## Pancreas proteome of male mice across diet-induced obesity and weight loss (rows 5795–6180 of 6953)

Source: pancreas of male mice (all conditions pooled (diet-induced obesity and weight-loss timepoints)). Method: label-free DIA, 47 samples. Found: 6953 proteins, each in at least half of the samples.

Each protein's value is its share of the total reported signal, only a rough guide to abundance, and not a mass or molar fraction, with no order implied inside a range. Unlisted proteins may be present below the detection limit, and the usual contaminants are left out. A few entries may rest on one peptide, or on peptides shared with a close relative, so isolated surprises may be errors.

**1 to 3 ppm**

| gene | accession | name |
| --- | --- | --- |
| Aar2 | Q9D2V5 | Protein AAR2 homolog |
| Abca8b | Q8K440 | ABC-type organic anion transporter ABCA8B |
| Abcc10 | Q8R4P9 | ATP-binding cassette sub-family C member 10 |
| Abhd13 | Q80UX8 | Protein ABHD13 |
| Acss3 | Q14DH7 | Acyl-CoA synthetase short-chain family member 3, mitochondrial |
| Adck5 | Q80V03 | Uncharacterized aarF domain-containing protein kinase 5 |
| Adprm | Q99KS6 | Manganese-dependent ADP-ribose/CDP-alcohol diphosphatase |
| Agap1 | Q8BXK8 | Arf-GAP with GTPase, ANK repeat and PH domain-containing protein 1 |
| Agps | Q8C0I1 | Alkyldihydroxyacetonephosphate synthase, peroxisomal |
| Agt | P11859 | Angiotensinogen |
| Agxt2 | Q3UEG6 | Alanine--glyoxylate aminotransferase 2, mitochondrial |
| Aif1l | Q9EQX4 | Allograft inflammatory factor 1-like |
| Airim | Q499E6 | AFG2-interacting ribosome maturation factor |
| Aldh3a1 | P47739 | Aldehyde dehydrogenase, dimeric NADP-preferring |
| Aldh3b2 | E9Q3E1 | Aldehyde dehydrogenase family 3 member B2 |
| Anapc2 | Q8BZQ7 | Anaphase-promoting complex subunit 2 |
| Ankrd22 | Q9D3J5 | Ankyrin repeat domain-containing protein 22 |
| Anxa9 | Q9JHQ0 | Annexin A9 |
| Ap5b1 | Q3TAP4 | AP-5 complex subunit beta-1 |
| Apbb1ip | Q8R5A3 | Amyloid beta A4 precursor protein-binding family B member 1-interacting protein |
| Apod | P51910 | Apolipoprotein D |
| Arf2 | Q8BSL7 | ADP-ribosylation factor 2 |
| Arhgap26 | Q6ZQ82 | Rho GTPase-activating protein 26 |
| Arhgef28 | P97433 | Rho guanine nucleotide exchange factor 28 |
| Arhgef5 | E9Q7D5 | Rho guanine nucleotide exchange factor 5 |
| Asb3 | Q9WV72 | Ankyrin repeat and SOCS box protein 3 |
| Asf1a | Q9CQE6 | Histone chaperone ASF1A |
| Aspa | Q8R3P0 | Aspartoacylase |
| Atf2 | P16951 | Cyclic AMP-dependent transcription factor ATF-2 |
| Atg2b | Q80XK6 | Autophagy-related protein 2 homolog B |
| Atp13a3 | Q5XF89 | Polyamine-transporting ATPase 13A3 |
| B4gat1 | Q8BWP8 | Beta-1,4-glucuronyltransferase 1 |
| Bak1 | O08734 | Bcl-2 homologous antagonist/killer |
| Bhlha9 | Q5RJB0 | Class A basic helix-loop-helix protein 9 |
| Bicc1 | Q99MQ1 | Protein bicaudal C homolog 1 |
| Bin2 | D3Z6Q9 | Bridging integrator 2 |
| Bmal1 | Q9WTL8 | Basic helix-loop-helix ARNT-like protein 1 |
| Bnip2 | O54940 | BCL2/adenovirus E1B 19 kDa protein-interacting protein 2 |
| Brd8 | Q8R3B7 | Bromodomain-containing protein 8 |
| C4bpa | P08607 | C4b-binding protein |
| Casp1 | P29452 | Caspase-1 |
| Ccdc91 | Q9D8L5 | Coiled-coil domain-containing protein 91 |
| Ccnt1 | Q9QWV9 | Cyclin-T1 |
| Cdc26 | Q99JP4 | Anaphase-promoting complex subunit CDC26 |
| Celsr1 | O35161 | Cadherin EGF LAG seven-pass G-type receptor 1 |
| Cep131 | Q62036 | Centrosomal protein of 131 kDa |
| Cep72 | Q9D3R3 | Centrosomal protein of 72 kDa |
| Cers4 | Q9D6J1 | Ceramide synthase 4 |
| Ces2a | Q8QZR3 | Pyrethroid hydrolase Ces2a |
| Ces3a | Q63880 | Carboxylesterase 3A |
| Cetn3 | O35648 | Centrin-3 |
| Cgrrf1 | Q8BMJ7 | Cell growth regulator with RING finger domain protein 1 |
| Chd2 | E9PZM4 | Chromodomain-helicase-DNA-binding protein 2 |
| Chmp7 | Q8R1T1 | Charged multivesicular body protein 7 |
| Chrac1 | Q9JKP8 | Chromatin accessibility complex protein 1 |
| Chuk | Q60680 | Inhibitor of nuclear factor kappa-B kinase subunit alpha |
| Clca1 | Q9D7Z6 | Calcium-activated chloride channel regulator 1 |
| Clcn4 | Q61418 | H(+)/Cl(-) exchange transporter 4 |
| Clec10a | P49300 | C-type lectin domain family 10 member A |
| Clec16a | Q80U30 | Protein CLEC16A |
| Cln3 | Q61124 | Battenin |
| Cln5 | Q3UMW8 | Bis(monoacylglycero)phosphate synthase CLN5 |
| Cmklr1 | P97468 | Chemerin-like receptor 1 |
| Cnnm2 | Q3TWN3 | Metal transporter CNNM2 |
| Cnnm3 | Q32NY4 | Metal transporter CNNM3 |
| Coil | Q5SU73 | Coilin |
| Col6a4 | A2AX52 | Collagen alpha-4(VI) chain |
| Cpsf2 | O35218 | Cleavage and polyadenylation specificity factor subunit 2 |
| Crocc | Q8CJ40 | Rootletin |
| Crybg3 | Q80W49 | Beta/gamma crystallin domain-containing protein 3 |
| Ctnnal1 | O88327 | Alpha-catulin |
| Ctse | P70269 | Cathepsin E |
| Cuedc2 | Q9CXX9 | CUE domain-containing protein 2 |
| Cwc25 | Q9DBF7 | Pre-mRNA-splicing factor CWC25 homolog |
| Cxxc1 | Q9CWW7 | CXXC-type zinc finger protein 1 |
| Cyb5d2 | Q5SSH8 | Neuferricin |
| Daglb | Q91WC9 | Diacylglycerol lipase-beta |
| Dcaf1 | Q80TR8 | DDB1- and CUL4-associated factor 1 |
| Dcun1d3 | Q8K0V2 | DCN1-like protein 3 |
| Dcun1d5 | Q9CXV9 | DCN1-like protein 5 |
| Dda1 | Q9D9Z5 | DET1- and DDB1-associated protein 1 |
| Ddx49 | Q4FZF3 | Probable ATP-dependent RNA helicase DDX49 |
| Dgke | Q9R1C6 | Diacylglycerol kinase epsilon |
| Dhx8 | A2A4P0 | ATP-dependent RNA helicase DHX8 |
| Dip2a | Q8BWT5 | Disco-interacting protein 2 homolog A |
| Dmxl1 | Q6PNC0 | DmX-like protein 1 |
| Dnajb14 | Q149L6 | DnaJ homolog subfamily B member 14 |
| Dnajc17 | Q91WT4 | DnaJ homolog subfamily C member 17 |
| Dnase2 | P56542 | Deoxyribonuclease-2-alpha |
| Dnmbp | Q6TXD4 | Dynamin-binding protein |
| Dpys | Q9EQF5 | Dihydropyrimidinase |
| Dus2 | Q9D7B1 | tRNA-dihydrouridine(20) synthase [NAD(P)+]-like |
| Ecd | Q9CS74 | Protein ecdysoneless homolog |
| Ece2/Eef1akmt4-Ece2 | B2RQR8 | Endothelin-converting enzyme 2 |
| Eci3 | Q78JN3 | Enoyl-CoA delta isomerase 3, peroxisomal |
| Egln3/Egln1 | Q91UZ4 | Prolyl hydroxylase EGLN3 |
| Ehbp1 | Q69ZW3 | EH domain-binding protein 1 |
| Elmo1 | Q8BPU7 | Engulfment and cell motility protein 1 |
| Elovl1 | Q9JLJ5 | Very long chain fatty acid elongase 1 |
| Emc9 | Q9DB76 | ER membrane protein complex subunit 9 |
| Epn3 | Q91W69 | Epsin-3 |
| Ercc2 | O08811 | General transcription and DNA repair factor IIH helicase subunit XPD |
| Ercc3 | P49135 | General transcription and DNA repair factor IIH helicase/translocase subunit XPB |
| Exd2 | Q8VEG4 | Exonuclease 3'-5' domain-containing protein 2 |
| Exph5 | Q0VAV2 | Exophilin-5 |
| F3 | P20352 | Tissue factor |
| Fam118b | Q8C569 | Protein FAM118B |
| Fars2 | Q99M01 | Phenylalanine--tRNA ligase, mitochondrial |
| Fbln2 | P37889 | Fibulin-2 |
| Fchsd2 | Q3USJ8 | F-BAR and double SH3 domains protein 2 |
| Fiz1 | Q9WTJ4 | Flt3-interacting zinc finger protein 1 |
| Flvcr2 | Q91X85 | Choline/ethanolamine transporter FLVCR2 |
| Foxp4 | Q9DBY0 | Forkhead box protein P4 |
| Fpgs | P48760 | Folylpolyglutamate synthase, mitochondrial |
| Gab1 | Q9QYY0 | GRB2-associated-binding protein 1 |
| Galc | P54818 | Galactocerebrosidase |
| Gck | P52792 | Hexokinase-4 |
| Gdap2 | Q9DBL2 | Ganglioside-induced differentiation-associated protein 2 |
| Gemin2 | Q9CQQ4 | Gem-associated protein 2 |
| Ggcx | Q9QYC7 | Vitamin K-dependent gamma-carboxylase |
| Gmip | Q6PGG2 | GEM-interacting protein |
| Golm1 | Q91XA2 | Golgi membrane protein 1 |
| Grhl1 | Q921D9 | Grainyhead-like protein 1 homolog |
| Grn | P28798 | Progranulin |
| Grpr | P21729 | Gastrin-releasing peptide receptor |
| Gstm6 | O35660 | Glutathione S-transferase Mu 6 |
| Gtf2h2 | Q9JIB4 | General transcription factor IIH subunit 2 |
| Gtf3c1 | Q8K284 | General transcription factor 3C polypeptide 1 |
| Gucd1 | Q8BZI6 | Protein GUCD1 |
| Gucy1a1 | Q9ERL9 | Guanylate cyclase soluble subunit alpha-1 |
| Gucy1b1 | O54865 | Guanylate cyclase soluble subunit beta-1 |
| Gulo | P58710 | L-gulonolactone oxidase |
| Gvin1 | Q80SU7 | Interferon-induced very large GTPase 1 |
| Habp4 | Q9JKS5 | Intracellular hyaluronan-binding protein 4 |
| Haus7 | Q8BKT8 | HAUS augmin-like complex subunit 7 |
| Hdac3 | O88895 | Histone deacetylase 3 |
| Hemk2 | Q6SKR2 | Methyltransferase HEMK2 |
| Hif1an | Q8BLR9 | Hypoxia-inducible factor 1-alpha inhibitor |
| Hira | Q61666 | Protein HIRA |
| Homer3 | Q99JP6 | Homer protein homolog 3 |
| Igf1r | Q60751 | Insulin-like growth factor 1 receptor |
| Il6st | Q00560 | Interleukin-6 receptor subunit beta |
| Inpp4a | Q9EPW0 | Inositol polyphosphate-4-phosphatase type I A |
| Ints14 | Q8R3P6 | Integrator complex subunit 14 |
| Ip6k1 | Q6PD10 | Inositol hexakisphosphate kinase 1 |
| Ipo13 | Q8K0C1 | Importin-13 |
| Irf2bpl | Q8K3X4 | Probable E3 ubiquitin-protein ligase IRF2BPL |
| Isg20l2 | Q3U1G5 | Interferon-stimulated 20 kDa exonuclease-like 2 |
| Itgam | P05555 | Integrin alpha-M |
| Ivns1abp | Q920Q8 | Influenza virus NS1A-binding protein homolog |
| Iws1 | Q8C1D8 | Protein IWS1 homolog |
| Jmjd8 | Q3TA59 | JmjC domain-containing protein 8 |
| Kat7 | Q5SVQ0 | Histone acetyltransferase KAT7 |
| Kmt2c | Q8BRH4 | Histone-lysine N-methyltransferase 2C |
| Knop1 | Q9Z2Q2 | Lysine-rich nucleolar protein 1 |
| Krit1 | Q6S5J6 | Krev interaction trapped protein 1 |
| Lcat | P16301 | Phosphatidylcholine-sterol acyltransferase |
| Ldlr | P35951 | Low-density lipoprotein receptor |
| Lpar1 | P61793 | Lysophosphatidic acid receptor 1 |
| Lpin1 | Q91ZP3 | Phosphatidate phosphatase LPIN1 |
| Lpxn | Q99N69 | Leupaxin |
| Lrch3 | Q8BVU0 | DISP complex protein LRCH3 |
| Lrmda | Q9D9B4 | Leucine-rich melanocyte differentiation-associated protein |
| Lrrc41 | Q8K1C9 | Leucine-rich repeat-containing protein 41 |
| Lrrc8c | Q8R502 | Volume-regulated anion channel subunit LRRC8C |
| Lrrk1 | Q3UHC2 | Leucine-rich repeat serine/threonine-protein kinase 1 |
| Madd | Q80U28 | MAP kinase-activating death domain protein |
| Map3k7 | Q62073 | Mitogen-activated protein kinase kinase kinase 7 |
| Map4k2 | Q61161 | Mitogen-activated protein kinase kinase kinase kinase 2 |
| Map6 | Q7TSJ2 | Microtubule-associated protein 6 |
| Map7d1 | A2AJI0 | MAP7 domain-containing protein 1 |
| Mapk1ip1l | Q8BH93 | MAPK-interacting and spindle-stabilizing protein-like |
| Mapk8 | Q91Y86 | Mitogen-activated protein kinase 8 |
| Mau2 | Q9D2X5 | MAU2 chromatid cohesion factor homolog |
| Mcm3 | P25206 | DNA replication licensing factor MCM3 |
| Mcm6 | P97311 | DNA replication licensing factor MCM6 |
| Meak7 | Q8K0P3 | MTOR-associated protein MEAK7 |
| Med4 | Q9CQA5 | Mediator of RNA polymerase II transcription subunit 4 |
| Med9 | Q8VCS6 | Mediator of RNA polymerase II transcription subunit 9 |
| Met | P16056 | Hepatocyte growth factor receptor |
| Mettl16 | Q9CQG2 | RNA N(6)-adenosine-methyltransferase METTL16 |
| Mettl2 | Q8BMK1 | tRNA N(3)-cytidine methyltransferase METTL2 |
| Mfsd1 | Q9DC37 | Lysosomal dipeptide transporter MFSD1 |
| Mical1 | Q8VDP3 | [F-actin]-monooxygenase MICAL1 |
| Micu1 | Q8VCX5 | Calcium uptake protein 1, mitochondrial |
| Mier1 | Q5UAK0 | Mesoderm induction early response protein 1 |
| Mif4gd | Q3UBZ5 | MIF4G domain-containing protein |
| Mlf2 | Q99KX1 | Myeloid leukemia factor 2 |
| Mndal | D0QMC3 | Myeloid cell nuclear differentiation antigen-like protein |
| Mon1b | Q8BMQ8 | Vacuolar fusion protein MON1 homolog B |
| Morf4l1 | P60762 | Mortality factor 4-like protein 1 |
| Mrc2 | Q64449 | C-type mannose receptor 2 |
| Mre11 | Q61216 | Double-strand break repair protein MRE11 |
| Mrpl30 | Q9D7N6 | Large ribosomal subunit protein uL30m |
| Mtmr12 | Q80TA6 | Myotubularin-related protein 12 |
| Mtmr7 | Q9Z2C9 | Phosphatidylinositol-3-phosphate phosphatase MTMR7 |
| Mtr | A6H5Y3 | Methionine synthase |
| Myo10 | F8VQB6 | Unconventional myosin-X |
| Myo16 | Q5DU14 | Unconventional myosin-XVI |
| N4bp2l1 | Q3V2Q8 | NEDD4-binding protein 2-like 1 |
| Nagpa | Q8BJ48 | N-acetylglucosamine-1-phosphodiester alpha-N-acetylglucosaminidase |
| Ncam1 | P13595 | Neural cell adhesion molecule 1 |
| Ncoa2 | Q61026 | Nuclear receptor coactivator 2 |
| Ncor2 | Q9WU42 | Nuclear receptor corepressor 2 |
| Nedd1 | P33215 | Protein NEDD1 |
| Neo1 | P97798 | Neogenin |
| Ninj1 | O70131 | Ninjurin-1 |
| Noa1 | Q9JJG9 | Nitric oxide-associated protein 1 |
| Npc2 | Q9Z0J0 | NPC intracellular cholesterol transporter 2 |
| Nr2c2ap | Q3TV70 | Nuclear receptor 2C2-associated protein |
| Nr5a2 | P45448 | Nuclear receptor subfamily 5 group A member 2 |
| Nsrp1 | Q5NCR9 | Nuclear speckle splicing regulatory protein 1 |
| Nsun5 | Q8K4F6 | 28S rRNA (cytosine-C(5))-methyltransferase |
| Ntn1 | O09118 | Netrin-1 |
| Nudt13 | Q8JZU0 | NAD(P)H pyrophosphatase NUDT13, mitochondrial |
| Nup188 | Q6ZQH8 | Nucleoporin NUP188 |
| Nup42 | Q8CIC2 | Nucleoporin NUP42 |
| P01662 | P01662 | Ig kappa chain V-III region ABPC 22/PC 9245 |
| P03976 | P03976 | Ig kappa chain V-II region 17S29.1 |
| P2ry14 | Q9ESG6 | P2Y purinoceptor 14 |
| Pals1 | Q9JLB2 | Protein PALS1 |
| Parp4 | E9PYK3 | Protein mono-ADP-ribosyltransferase PARP4 |
| Paxbp1 | P58501 | PAX3- and PAX7-binding protein 1 |
| Paxip1 | Q6NZQ4 | PAX-interacting protein 1 |
| Pcsk1 | P63239 | Neuroendocrine convertase 1 |
| Pde3b | Q61409 | cGMP-inhibited 3',5'-cyclic phosphodiesterase 3B |
| Pet100 | P0DJE0 | Protein PET100 homolog, mitochondrial |
| Pex3 | Q9QXY9 | Peroxisomal biogenesis factor 3 |
| Phax | Q9JJT9 | Phosphorylated adapter RNA export protein |
| Phc2 | Q9QWH1 | Polyhomeotic-like protein 2 |
| Phka1 | P18826 | Phosphorylase b kinase regulatory subunit alpha, skeletal muscle isoform |
| Phospho2 | Q9D9M5 | Pyridoxal phosphate phosphatase PHOSPHO2 |
| Pias1 | O88907 | E3 SUMO-protein ligase PIAS1 |
| Pik3cb | Q8BTI9 | Phosphatidylinositol 4,5-bisphosphate 3-kinase catalytic subunit beta isoform |
| Pipox | Q9D826 | Peroxisomal sarcosine oxidase |
| Pkp4 | Q68FH0 | Plakophilin-4 |
| Plekhf2 | Q91WB4 | Pleckstrin homology domain-containing family F member 2 |
| Plekhm2 | Q80TQ5 | Pleckstrin homology domain-containing family M member 2 |
| Plxna4 | Q80UG2 | Plexin-A4 |
| Pnpla2 | Q8BJ56 | Patatin-like phospholipase domain-containing protein 2 |
| Pnpla6 | Q3TRM4 | Patatin-like phospholipase domain-containing protein 6 |
| Pnpla7 | A2AJ88 | Patatin-like phospholipase domain-containing protein 7 |
| Poglut3 | G5E897 | Protein O-glucosyltransferase 3 |
| Pogz | Q8BZH4 | Pogo transposable element with ZNF domain |
| Pomk | Q3TUA9 | Protein O-mannose kinase |
| Ppfibp2 | O35711 | Liprin-beta-2 |
| Ppp1r13b | Q62415 | Apoptosis-stimulating of p53 protein 1 |
| Ppwd1 | Q8CEC6 | Peptidylprolyl isomerase domain and WD repeat-containing protein 1 |
| Prdm16 | A2A935 | Histone-lysine N-methyltransferase PRDM16 |
| Prkce | P16054 | Protein kinase C epsilon type |
| Prkd3 | Q8K1Y2 | Serine/threonine-protein kinase D3 |
| Prkdc | P97313 | DNA-dependent protein kinase catalytic subunit |
| Prmt9 | Q3U3W5 | Protein arginine N-methyltransferase 9 |
| Prpf18 | Q8BM39 | Pre-mRNA-splicing factor 18 |
| Ptdss2 | Q9Z1X2 | Phosphatidylserine synthase 2 |
| Ptpn18 | Q61152 | Tyrosine-protein phosphatase non-receptor type 18 |
| Ptpn3 | A2ALK8 | Tyrosine-protein phosphatase non-receptor type 3 |
| Ptprm | P28828 | Receptor-type tyrosine-protein phosphatase mu |
| Q80X32 | Q80X32 | UPF0461 protein C5orf24 homolog |
| Rab34 | Q64008 | Ras-related protein Rab-34 |
| Rab3ip | Q68EF0 | Rab-3A-interacting protein |
| Rabep1 | O35551 | Rab GTPase-binding effector protein 1 |
| Raf1 | Q99N57 | RAF proto-oncogene serine/threonine-protein kinase |
| Rbm5 | Q91YE7 | RNA-binding protein 5 |
| Rc3h1 | Q4VGL6 | Roquin-1 |
| Retreg2 | Q6NS82 | Reticulophagy regulator 2 |
| Retsat | Q64FW2 | All-trans-retinol 13,14-reductase |
| Rexo4 | Q6PAQ4 | RNA exonuclease 4 |
| Rfc1 | P35601 | Replication factor C subunit 1 |
| Rfc3 | Q8R323 | Replication factor C subunit 3 |
| Rgl3 | Q3UYI5 | Ral guanine nucleotide dissociation stimulator-like 3 |
| Rictor | Q6QI06 | Rapamycin-insensitive companion of mTOR |
| Riox1 | Q9JJF3 | Ribosomal oxygenase 1 |
| Rnf115 | Q9D0C1 | E3 ubiquitin-protein ligase RNF115 |
| Rnf213 | E9Q555 | E3 ubiquitin-protein ligase RNF213 |
| Rpp40 | Q8R1F9 | Ribonuclease P protein subunit p40 |
| Rprd2 | Q6NXI6 | Regulation of nuclear pre-mRNA domain-containing protein 2 |
| Rragd | Q7TT45 | Ras-related GTP-binding protein D |
| Rrp1b | Q91YK2 | Ribosomal RNA processing protein 1 homolog B |
| Rtf2 | Q99K95 | Replication termination factor 2 |
| Ryr1 | E9PZQ0 | Ryanodine receptor 1 |
| S100a1 | P56565 | Protein S100-A1 |
| S100a8 | P27005 | Protein S100-A8 |
| S100b | P50114 | Protein S100-B |
| Sap30l | Q5SQF8 | Histone deacetylase complex subunit SAP30L |
| Sash1 | P59808 | SAM and SH3 domain-containing protein 1 |
| Sc5d | O88822 | Lathosterol oxidase |
| Scg5 | P12961 | Neuroendocrine protein 7B2 |
| Scgb1a1 | Q06318 | Uteroglobin |
| Sdhaf2 | Q8C6I2 | Succinate dehydrogenase assembly factor 2, mitochondrial |
| Sema7a | Q9QUR8 | Semaphorin-7A |
| Septin1 | P42209 | Septin-1 |
| Serpina10 | Q8R121 | Protein Z-dependent protease inhibitor |
| Serpina7 | P61939 | Thyroxine-binding globulin |
| Serpinf1 | P97298 | Pigment epithelium-derived factor |
| Sestd1 | Q80UK0 | SEC14 domain and spectrin repeat-containing protein 1 |
| Sfswap | Q3USH5 | Splicing factor, suppressor of white-apricot homolog |
| Sgsm1 | Q8BPQ7 | Small G protein signaling modulator 1 |
| Sh3pxd2a | O89032 | SH3 and PX domain-containing protein 2A |
| Shroom3 | Q9QXN0 | Protein Shroom3 |
| Sipa1l3 | G3X9J0 | Signal-induced proliferation-associated 1-like protein 3 |
| Slc12a6 | Q924N4 | Solute carrier family 12 member 6 |
| Slc1a3 | P56564 | Excitatory amino acid transporter 1 |
| Slc20a2 | Q80UP8 | Sodium-dependent phosphate transporter 2 |
| Slc23a2 | Q9EPR4 | Solute carrier family 23 member 2 |
| Slc25a26 | Q5U680 | Mitochondrial S-adenosylmethionine carrier protein |
| Slc25a28 | Q8R0Z5 | Mitoferrin-2 |
| Slc25a36 | Q922G0 | Solute carrier family 25 member 36 |
| Slc4a7 | Q8BTY2 | Sodium bicarbonate cotransporter 3 |
| Slco3a1 | Q8R3L5 | Solute carrier organic anion transporter family member 3A1 |
| Smad4 | P97471 | Mothers against decapentaplegic homolog 4 |
| Smg5 | Q6ZPY2 | Nonsense-mediated mRNA decay factor SMG5 |
| Smg9 | Q9DB90 | Nonsense-mediated mRNA decay factor SMG9 |
| Smim12 | Q78RX3 | Small integral membrane protein 12 |
| Smpd1 | Q04519 | Sphingomyelin phosphodiesterase |
| Smyd3 | Q9CWR2 | Histone-lysine N-methyltransferase SMYD3 |
| Snx14 | Q8BHY8 | Sorting nexin-14 |
| Soat1 | Q61263 | Sterol O-acyltransferase 1 |
| Specc1l | Q2KN98 | Cytospin-A |
| Sphk1 | Q8CI15 | Sphingosine kinase 1 |
| Spty2d1 | Q68FG3 | Protein SPT2 homolog |
| Srbd1 | Q497V5 | S1 RNA-binding domain-containing protein 1 |
| Srfbp1 | Q9CZ91 | Serum response factor-binding protein 1 |
| Stk17b | Q8BG48 | Serine/threonine-protein kinase 17B |
| Suco | Q8C341 | SUN domain-containing ossification factor |
| Syk | P48025 | Tyrosine-protein kinase SYK |
| Synj2 | Q9D2G5 | Synaptojanin-2 |
| Taf8 | Q9EQH4 | Transcription initiation factor TFIID subunit 8 |
| Tanc2 | A2A690 | Protein TANC2 |
| Tbc1d30 | Q69ZT9 | TBC1 domain family member 30 |
| Tbl1xr1 | Q8BHJ5 | F-box-like/WD repeat-containing protein TBL1XR1 |
| Tdrd7 | Q8K1H1 | Tudor domain-containing protein 7 |
| Tek | Q02858 | Angiopoietin-1 receptor |
| Tent4b | Q68ED3 | Terminal nucleotidyltransferase 4B |
| Tep1 | P97499 | Telomerase protein component 1 |
| Terf2ip | Q91VL8 | Telomeric repeat-binding factor 2-interacting protein 1 |
| Tfeb | Q9R210 | Transcription factor EB |
| Th | P24529 | Tyrosine 3-monooxygenase |
| Timm21 | Q8CCM6 | Mitochondrial import inner membrane translocase subunit Tim21 |
| Tmbim1 | Q8BJZ3 | Protein lifeguard 3 |
| Tmem164 | Q6PHN7 | Transmembrane protein 164 |
| Tmem176b | Q9R1Q6 | Transmembrane protein 176B |
| Tmem201 | A2A8U2 | Transmembrane protein 201 |
| Tmem50b | Q9D1X9 | Transmembrane protein 50B |
| Tmem59 | Q9QY73 | Transmembrane protein 59 |
| Tmem62 | Q8BXJ9 | Transmembrane protein 62 |
| Tox4 | Q8BU11 | TOX high mobility group box family member 4 |
| Tpcn1 | Q9EQJ0 | Two pore calcium channel protein 1 |
| Trappc2 | Q9CQP2 | Trafficking protein particle complex subunit 2 |
| Trim26 | Q99PN3 | Tripartite motif-containing protein 26 |
| Trmu | Q9DAT5 | Mitochondrial tRNA-specific 2-thiouridylase 1 |
| Trpt1 | Q8K3A2 | tRNA 2'-phosphotransferase 1 |
| Trpv2 | Q9WTR1 | Transient receptor potential cation channel subfamily V member 2 |
| Trrap | Q80YV3 | Transformation/transcription domain-associated protein |
| Tsen34 | Q8BMZ5 | tRNA-splicing endonuclease subunit Sen34 |
| Ttc5 | Q99LG4 | Tetratricopeptide repeat protein 5 |
| Ttc7a | Q8BGB2 | Tetratricopeptide repeat protein 7A |
| Ttc7b | E9Q6P5 | Tetratricopeptide repeat protein 7B |
| Ttf1 | Q62187 | Transcription termination factor 1 |
| Tubb1 | A2AQ07 | Tubulin beta-1 chain |
| Tubgcp2 | Q921G8 | Gamma-tubulin complex component 2 |
| Txnrd3 | Q99MD6 | Thioredoxin reductase 3 |
| Ube3b | Q9ES34 | Ubiquitin-protein ligase E3B |
| Uck1 | P52623 | Uridine-cytidine kinase 1 |
| Usf1 | Q61069 | Upstream stimulatory factor 1 |
| Usf2 | Q64705 | Upstream stimulatory factor 2 |
| Usp48 | Q3V0C5 | Ubiquitin carboxyl-terminal hydrolase 48 |
| Usp6nl | Q80XC3 | USP6 N-terminal-like protein |
| Vat1l | Q80TB8 | Synaptic vesicle membrane protein VAT-1 homolog-like |
| Vav2 | Q60992 | Guanine nucleotide exchange factor VAV2 |
| Vezt | Q3ZK22 | Vezatin |
| Vldlr | P98156 | Very low-density lipoprotein receptor |
| Vps54 | Q5SPW0 | Vacuolar protein sorting-associated protein 54 |
| Wdr41 | Q3UDP0 | WD repeat-containing protein 41 |
| Wdr73 | Q9CWR1 | Integrator complex assembly factor WDR73 |
| Wdr91 | Q7TMQ7 | WD repeat-containing protein 91 |
| Wwp2 | Q9DBH0 | NEDD4-like E3 ubiquitin-protein ligase WWP2 |
| Xlr5c | Q9JJR2 | X-linked lymphocyte-regulated protein 5C |
| Xxylt1 | Q3U4G3 | Xyloside xylosyltransferase 1 |
| Ypel5 | P62700 | Protein yippee-like 5 |
| Zgpat | Q8VDM1 | Zinc finger CCCH-type with G patch domain-containing protein |
| Zmynd11 | Q8R5C8 | Zinc finger MYND domain-containing protein 11 |
| Znf592 | Q8BHZ4 | Zinc finger protein 592 |
| Znf771 | Q8BJ90 | Zinc finger protein 771 |
| Znf865 | Q3U3I9 | Zinc finger protein 865 |
| Znfx1 | Q8R151 | NFX1-type zinc finger-containing protein 1 |